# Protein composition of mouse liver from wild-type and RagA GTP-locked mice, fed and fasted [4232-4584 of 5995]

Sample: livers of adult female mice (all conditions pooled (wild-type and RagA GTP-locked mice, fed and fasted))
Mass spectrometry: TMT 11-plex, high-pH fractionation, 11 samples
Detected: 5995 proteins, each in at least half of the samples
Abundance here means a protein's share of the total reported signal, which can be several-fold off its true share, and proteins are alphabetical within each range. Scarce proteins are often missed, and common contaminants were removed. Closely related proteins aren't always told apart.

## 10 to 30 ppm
Abi3 – ABI gene family member 3
Acp2 – Lysosomal acid phosphatase
Actb – Actin, cytoplasmic 1
Add2 – Beta-adducin
Adgrl2 – Adhesion G protein-coupled receptor L2
Aif1 – Allograft inflammatory factor 1
Akap10 – A-kinase anchor protein 10, mitochondrial
Alg1 – Chitobiosyldiphosphodolichol beta-mannosyltransferase
Alox12 – Polyunsaturated fatty acid lipoxygenase ALOX12
Anks1a – Ankyrin repeat and SAM domain-containing protein 1A
Ap1s1 – AP-1 complex subunit sigma-1A
Ap4e1 – AP-4 complex subunit epsilon-1
Apcs – Serum amyloid P-component
Apof – Apolipoprotein F
Aqp9 – Aquaporin-9
Armh3 – Armadillo-like helical domain-containing protein 3
Atp11c – Phospholipid-transporting ATPase 11C
Atp6v0a2 – V-type proton ATPase 116 kDa subunit a 2
B3galt6 – Beta-1,3-galactosyltransferase 6
Bacc1 – BPTF-associated chromatin complex component 1
Bad – Bcl2-associated agonist of cell death
Becn1 – Beclin-1
Bloc1s1 – Biogenesis of lysosome-related organelles complex 1 subunit 1
Bloc1s5 – Biogenesis of lysosome-related organelles complex 1 subunit 5
Bltp2 – Bridge-like lipid transfer protein family member 2
Bod1l – Biorientation of chromosomes in cell division protein 1-like 1
Bola3 – BolA-like protein 3
Bop1 – Ribosome biogenesis protein BOP1
Bud31 – Protein BUD31 homolog
Ca8 – Carbonic anhydrase-related protein
Camp – Cathelicidin antimicrobial peptide
Ccdc88a – Girdin
Ccny – Cyclin-Y
Ccpg1 – Cell cycle progression protein 1
Ccs – Copper chaperone for superoxide dismutase
Cdc26 – Anaphase-promoting complex subunit CDC26
Cdh13 – Cadherin-13
Cdk13 – Cyclin-dependent kinase 13
Cdk5 – Cyclin-dependent kinase 5
Clca3a1 – Calcium-activated chloride channel regulator 3A-1
Clcn4 – H(+)/Cl(-) exchange transporter 4
Cldnd1 – Claudin domain-containing protein 1
Clns1a – Methylosome subunit pICln
Cnot11 – CCR4-NOT transcription complex subunit 11
Cnot7 – CCR4-NOT transcription complex subunit 7
Cnot8 – CCR4-NOT transcription complex subunit 8
Col4a1 – Collagen alpha-1(IV) chain
Commd8 – COMM domain-containing protein 8
Commd9 – COMM domain-containing protein 9
Cox7a1 – Cytochrome c oxidase subunit 7A1, mitochondrial
Cox7c – Cytochrome c oxidase subunit 7C, mitochondrial
Cpeb4 – Cytoplasmic polyadenylation element-binding protein 4
Creb1 – Cyclic AMP-responsive element-binding protein 1
Cry1 – Cryptochrome-1
Csf1r – Macrophage colony-stimulating factor 1 receptor
Cstf2 – Cleavage stimulation factor subunit 2
Cttnbp2nl – CTTNBP2 N-terminal-like protein
Ctu2 – Cytoplasmic tRNA 2-thiolation protein 2
Cux1 – Protein CASP
Cyb5d2 – Neuferricin
Cyb5r4 – Cytochrome b5 reductase 4
Cyld – Ubiquitin carboxyl-terminal hydrolase CYLD
Cyp2d11 – Cytochrome P450 2D11
D17h6s53e – Uncharacterized protein C6orf47 homolog
D3Ertd751e – UPF0462 protein C4orf33 homolog
D8Ertd738e – Leydig cell tumor 10 kDa protein homolog
Dbn1 – Drebrin
Ddx24 – ATP-dependent RNA helicase DDX24
Dennd6a – Protein DENND6A
Dgkz – Diacylglycerol kinase zeta
Dipk2a – Divergent protein kinase domain 2A
Dmtn – Dematin
Dnaja4 – DnaJ homolog subfamily A member 4
Dnmbp – Dynamin-binding protein
Dnph1 – 5-hydroxymethyl-dUMP N-hydrolase
Dohh – Deoxyhypusine hydroxylase
Dr1 – Protein Dr1
Eef1d – Elongation factor 1-delta
Eif4g1 – Eukaryotic translation initiation factor 4 gamma 1
Endod1 – Endonuclease domain-containing 1 protein
Enoph1 – Enolase-phosphatase E1
Enpp6 – Glycerophosphocholine cholinephosphodiesterase ENPP6
Epb41l4b – Band 4.1-like protein 4B
Erbb3 – Receptor tyrosine-protein kinase erbB-3
Esrra – Steroid hormone receptor ERR1
Exoc6b – Exocyst complex component 6B
Exosc5 – Exosome complex component RRP46
F12 – Coagulation factor XII
Faim – Fas apoptotic inhibitory molecule 1
Fbln1 – Fibulin-1
Fbxo30 – F-box only protein 30
Fbxo38 – F-box only protein 38
Fchsd2 – F-BAR and double SH3 domains protein 2
Fer – Tyrosine-protein kinase Fer
Fitm2 – Acyl-coenzyme A diphosphatase FITM2
Fxr2 – RNA-binding protein FXR2
Gabarap – Gamma-aminobutyric acid receptor-associated protein
Galnt1 – Polypeptide N-acetylgalactosaminyltransferase 1
Garem1 – GRB2-associated and regulator of MAPK protein
Gba2 – Non-lysosomal glucosylceramidase
Gdpgp1 – GDP-D-glucose phosphorylase 1
Ggh – Gamma-glutamyl hydrolase
Ggt5 – Glutathione hydrolase 5 proenzyme
Ghdc – GH3 domain-containing protein
Git2 – ARF GTPase-activating protein GIT2
Gmpr2 – GMP reductase 2
Gnai3 – Guanine nucleotide-binding protein G(i) subunit alpha-3
Golm1 – Golgi membrane protein 1
Gorasp1 – Golgi reassembly-stacking protein 1
Gpc4 – Glypican-4
Gpr89 – Golgi pH regulator
Gtf2b – Transcription initiation factor IIB
Gtf2e1 – General transcription factor IIE subunit 1
H2-Aa – H-2 class II histocompatibility antigen, A-B alpha chain
H2ax – Histone H2AX
Heatr5a – HEAT repeat-containing protein 5A
Herpud1 – Homocysteine-responsive endoplasmic reticulum-resident ubiquitin-like domain member 1 protein
Hmgcr – 3-hydroxy-3-methylglutaryl-coenzyme A reductase
Homer1 – Homer protein homolog 1
Hspbp1 – Hsp70-binding protein 1
Irf2bp2 – Interferon regulatory factor 2-binding protein 2
Irf6 – Interferon regulatory factor 6
Irgq – Immunity-related GTPase family Q protein
Isoc2b – Isochorismatase domain-containing protein 2B
Itpr3 – Inositol 1,4,5-trisphosphate-gated calcium channel ITPR3
Jmjd6 – Bifunctional arginine demethylase and lysyl-hydroxylase JMJD6
Jpt2 – Jupiter microtubule associated homolog 2
Khdrbs3 – KH domain-containing, RNA-binding, signal transduction-associated protein 3
Kiaa1671 – Uncharacterized protein KIAA1671
Kif3b – Kinesin-like protein KIF3B
Klhdc4 – Kelch domain-containing protein 4
Klhdc7a – Kelch domain-containing protein 7A
Kpna6 – Importin subunit alpha-7
Kptn – KICSTOR complex protein kaptin
Lama4 – Laminin subunit alpha-4
Lancl1 – Glutathione S-transferase LANCL1
Lipc – Hepatic triacylglycerol lipase
Lipt2 – Octanoyl-[acyl-carrier-protein]:protein N-octanoyltransferase LIPT2, mitochondrial
Lrrc41 – Leucine-rich repeat-containing protein 41
Lsm14a – Protein LSM14 homolog A
Lsm7 – U6 snRNA-associated Sm-like protein LSm7
Maco1 – Macoilin
Mad2l1 – Mitotic spindle assembly checkpoint protein MAD2A
Maea – E3 ubiquitin-protein transferase MAEA
Map3k4 – Mitogen-activated protein kinase kinase kinase 4
Marchf5 – E3 ubiquitin-protein ligase MARCHF5
Masp2 – Mannan-binding lectin serine protease 2
Mcur1 – Mitochondrial calcium uniporter regulator 1
Med8 – Mediator of RNA polymerase II transcription subunit 8
Mettl13 – eEF1A lysine and N-terminal methyltransferase
Mgrn1 – E3 ubiquitin-protein ligase MGRN1
Mindy3 – Ubiquitin carboxyl-terminal hydrolase MINDY-3
Minpp1 – Multiple inositol polyphosphate phosphatase 1
Mndal – Myeloid cell nuclear differentiation antigen-like protein
Mon1a – Vacuolar fusion protein MON1 homolog A
Mphosph10 – U3 small nucleolar ribonucleoprotein protein MPP10
Mphosph8 – M-phase phosphoprotein 8
Mrpl18 – Large ribosomal subunit protein uL18m
Mrpl2 – Large ribosomal subunit protein uL2m
Mrpl50 – Large ribosomal subunit protein mL50
Mrpl55 – Large ribosomal subunit protein mL55
Mrps12 – Small ribosomal subunit protein uS12m
Mrps16 – Small ribosomal subunit protein bS16m
Mrps18a – Large ribosomal subunit protein mL66
Mrps24 – Small ribosomal subunit protein uS3m
Msh6 – DNA mismatch repair protein Msh6
Mtif3 – Translation initiation factor IF-3, mitochondrial
Mtmr1 – Phosphatidylinositol-3-phosphate phosphatase MTMR1
Mustn1 – Musculoskeletal embryonic nuclear protein 1
Mvb12a – Multivesicular body subunit 12A
Myo15a – Unconventional myosin-XV
Nat9 – Alpha/beta-tubulin-N-acetyltransferase 9
Ncf2 – Neutrophil cytosol factor 2
Ncoa1 – Nuclear receptor coactivator 1
Ndrg3 – Protein NDRG3
Nedd4l – E3 ubiquitin-protein ligase NEDD4-like
Nenf – Neudesin
Nfkb1 – Nuclear factor NF-kappa-B p105 subunit
Nfyc – Nuclear transcription factor Y subunit gamma
Nhlrc3 – NHL repeat-containing protein 3
Nmrk1 – Nicotinamide riboside kinase 1
Noc3l – Nucleolar complex protein 3 homolog
Nol7 – U3 small nucleolar RNA-associated protein NOL7
Nol9 – Polynucleotide 5'-hydroxyl-kinase NOL9
Nr2f6 – Nuclear receptor subfamily 2 group F member 6
Nrp1 – Neuropilin-1
Nrxn1 – Neurexin-1
Nt5dc3 – 5'-nucleotidase domain-containing protein 3
Nubp1 – Cytosolic Fe-S cluster assembly factor NUBP1
Nup188 – Nucleoporin NUP188
Nup43 – Nucleoporin Nup43
Nup88 – Nuclear pore complex protein Nup88
Oas1a – 2'-5'-oligoadenylate synthase 1A
Ociad2 – OCIA domain-containing protein 2
Ormdl2 – ORM1-like protein 2
Otud6b – Deubiquitinase OTUD6B
P01636 – Ig kappa chain V-V region MOPC 149
P01799 – Ig heavy chain V-III region ABE-47N
P01843 – Ig lambda-1 chain C region
Pcnt – Pericentrin
Pdcl – Phosducin-like protein
Pde8a – High affinity cAMP-specific and IBMX-insensitive 3',5'-cyclic phosphodiesterase 8A
Pdpr – Pyruvate dehydrogenase phosphatase regulatory subunit, mitochondrial
Pelp1 – Proline-, glutamic acid- and leucine-rich protein 1
Pex10 – Peroxisome biogenesis factor 10
Pex11b – Peroxisomal membrane protein 11B
Pgpep1 – Pyroglutamyl-peptidase 1
Phf5a – PHD finger-like domain-containing protein 5A
Phgdh – D-3-phosphoglycerate dehydrogenase
Phlda1 – Pleckstrin homology-like domain family A member 1
Phospho1 – Phosphoethanolamine/phosphocholine phosphatase
Pid1 – PTB-containing, cubilin and LRP1-interacting protein
Pik3ca – Phosphatidylinositol 4,5-bisphosphate 3-kinase catalytic subunit alpha isoform
Pin1 – Peptidyl-prolyl cis-trans isomerase NIMA-interacting 1
Pja1 – E3 ubiquitin-protein ligase Praja-1
Plekhf2 – Pleckstrin homology domain-containing family F member 2
Plscr3 – Phospholipid scramblase 3
Pole3 – DNA polymerase epsilon subunit 3
Polr1c – DNA-directed RNA polymerases I and III subunit RPAC1
Polr2d – DNA-directed RNA polymerase II subunit RPB4
Pomt2 – Protein O-mannosyl-transferase 2
Postn – Periostin
Ppan – Suppressor of SWI4 1 homolog
Ppil3 – Peptidyl-prolyl cis-trans isomerase-like 3
Ppp1r11 – E3 ubiquitin-protein ligase PPP1R11
Ppp2r2d – Serine/threonine-protein phosphatase 2A 55 kDa regulatory subunit B delta isoform
Ppp2r5c – Serine/threonine-protein phosphatase 2A 56 kDa regulatory subunit gamma isoform
Pptc7 – Protein phosphatase PTC7 homolog
Praf2 – PRA1 family protein 2
Prkca – Protein kinase C alpha type
Prkce – Protein kinase C epsilon type
Prkd3 – Serine/threonine-protein kinase D3
Prxl2c – Peroxiredoxin-like 2C
Psd3 – PH and SEC7 domain-containing protein 3
Psmg1 – Proteasome assembly chaperone 1
Psph – Phosphoserine phosphatase
Ptcd1 – Pentatricopeptide repeat-containing protein 1, mitochondrial
Pten – Phosphatidylinositol 3,4,5-trisphosphate 3-phosphatase and dual-specificity protein phosphatase PTEN
Ptp4a1 – Protein tyrosine phosphatase type IVA 1
Ptprg – Receptor-type tyrosine-protein phosphatase gamma
Ptprj – Receptor-type tyrosine-protein phosphatase eta
Pus10 – tRNA pseudouridine synthase Pus10
Pwp2 – Periodic tryptophan protein 2 homolog
Q8C3W1 – Uncharacterized protein C1orf198 homolog
Q9CYS6 – Uncharacterized protein C2orf72 homolog
Qrich1 – Transcriptional regulator QRICH1
R3hdm2 – R3H domain-containing protein 2
Rab12 – Ras-related protein Rab-12
Rab33b – Ras-related protein Rab-33B
Rab3d – Ras-related protein Rab-3D
Rab3ip – Rab-3A-interacting protein
Rala – Ras-related protein Ral-A
Rbck1 – RanBP-type and C3HC4-type zinc finger-containing protein 1
Rbl2 – Retinoblastoma-like protein 2
Rbms1/Rbms3 – RNA-binding motif, single-stranded-interacting protein 1
Rbpms2 – RNA-binding protein with multiple splicing 2
Rfc5 – Replication factor C subunit 5
Rhob – Rho-related GTP-binding protein RhoB
Ric8a – Chaperone Ric-8A
Rimoc1 – RAB7A-interacting MON1-CCZ1 complex subunit 1
Rint1 – RAD50-interacting protein 1
Rnf2 – E3 ubiquitin-protein ligase RING2
Rpf2 – Ribosome production factor 2 homolog
Rprd2 – Regulation of nuclear pre-mRNA domain-containing protein 2
Rpusd3 – Mitochondrial mRNA pseudouridine synthase Rpusd3
Rras – Ras-related protein R-Ras
Rreb1 – Ras-responsive element-binding protein 1
Rrp7a – Ribosomal RNA-processing protein 7 homolog A
Rxra – Retinoic acid receptor RXR-alpha
S100a10 – Protein S100-A10
Saraf – Store-operated calcium entry-associated regulatory factor
Selenot – Thioredoxin reductase-like selenoprotein T
Sema4a – Semaphorin-4A
Sf3b5 – Splicing factor 3B subunit 5
Sfswap – Splicing factor, suppressor of white-apricot homolog
Sh2d4a – SH2 domain-containing protein 4A
Sh3kbp1 – SH3 domain-containing kinase-binding protein 1
Shank3 – SH3 and multiple ankyrin repeat domains protein 3
Shfl – Shiftless antiviral inhibitor of ribosomal frameshifting protein homolog
Shoc2 – Leucine-rich repeat protein SHOC-2
Sipa1 – Signal-induced proliferation-associated protein 1
Slc10a5 – Sodium/bile acid cotransporter 5
Slc22a5/Slc22a21 – Organic cation/carnitine transporter 2
Slc66a2 – Solute carrier family 66 member 2
Slu7 – Pre-mRNA-splicing factor SLU7
Smim12 – Small integral membrane protein 12
Snapin – SNARE-associated protein Snapin
Snrpd1 – Small nuclear ribonucleoprotein Sm D1
Snx13 – Sorting nexin-13
Snx8 – Sorting nexin-8
Sorbs2 – Sorbin and SH3 domain-containing protein 2
Srbd1 – S1 RNA-binding domain-containing protein 1
Srp9 – Signal recognition particle 9 kDa protein
Srsf2 – Serine/arginine-rich splicing factor 2
St3gal3 – CMP-N-acetylneuraminate-beta-1,4-galactoside alpha-2,3-sialyltransferase
St3gal6 – Type 2 lactosamine alpha-2,3-sialyltransferase
Stim2 – Stromal interaction molecule 2
Stxbp5 – Syntaxin-binding protein 5
Szt2 – KICSTOR complex protein SZT2
Taf6 – Transcription initiation factor TFIID subunit 6
Tbc1d17 – TBC1 domain family member 17
Tbc1d5 – TBC1 domain family member 5
Tbck – TBC domain-containing protein kinase-like protein
Thoc7 – THO complex subunit 7 homolog
Timm29 – Mitochondrial import inner membrane translocase subunit Tim29
Tm7sf3 – Transmembrane 7 superfamily member 3
Tma7 – Translation machinery-associated protein 7
Tmed1 – Transmembrane emp24 domain-containing protein 1
Tmem102 – Transmembrane protein 102
Tmem62 – Transmembrane protein 62
Tmem87a – Transmembrane protein 87A
Tnfaip8 – Tumor necrosis factor alpha-induced protein 8
Tor2a – Torsin-2A
Tra2a – Transformer-2 protein homolog alpha
Trappc1 – Trafficking protein particle complex subunit 1
Trappc5 – Trafficking protein particle complex subunit 5
Trim21 – E3 ubiquitin-protein ligase TRIM21
Trim33 – E3 ubiquitin-protein ligase TRIM33
Trmt1 – tRNA (guanine(26)-N(2))-dimethyltransferase
Tsen34 – tRNA-splicing endonuclease subunit Sen34
Ttc32 – Tetratricopeptide repeat protein 32
Ttc9c – Tetratricopeptide repeat protein 9C
Tubb1 – Tubulin beta-1 chain
Ubac1 – Ubiquitin-associated domain-containing protein 1
Ubac2 – Ubiquitin-associated domain-containing protein 2
Ube2v1 – Ubiquitin-conjugating enzyme E2 variant 1
Ubn1 – Ubinuclein-1
Ubxn8 – UBX domain-containing protein 8
Uckl1 – Uridine-cytidine kinase-like 1
Ugt1a2 – UDP-glucuronosyltransferase 1-2
Unc93b1 – Protein unc-93 homolog B1
Uqcc3 – Ubiquinol-cytochrome-c reductase complex assembly factor 3
Urb1 – Nucleolar pre-ribosomal-associated protein 1
Usp6nl – USP6 N-terminal-like protein
Utp14a – U3 small nucleolar RNA-associated protein 14 homolog A
Uvrag – UV radiation resistance-associated protein
Uxs1 – UDP-glucuronic acid decarboxylase 1
Vps13b – Intermembrane lipid transfer protein VPS13B
Vps37a – Vacuolar protein sorting-associated protein 37A
Vps50 – Syndetin
Wdr45b – WD repeat domain phosphoinositide-interacting protein 3
Wwc1 – Protein KIBRA
Xylt2 – Xylosyltransferase 2
Ythdc1 – YTH domain-containing protein 1
Yy1/Yy2 – Transcriptional repressor protein YY1
Zbtb20 – Zinc finger and BTB domain-containing protein 20
Zc3h13 – Zinc finger CCCH domain-containing protein 13
Zc3hc1 – Zinc finger C3HC-type protein 1
Zdhhc17 – Palmitoyltransferase ZDHHC17
Zfand2b – AN1-type zinc finger protein 2B
Znf512 – Zinc finger protein 512
Znf800 – Zinc finger protein 800
Zwint – Outer kinetochore KNL1 complex subunit ZWINT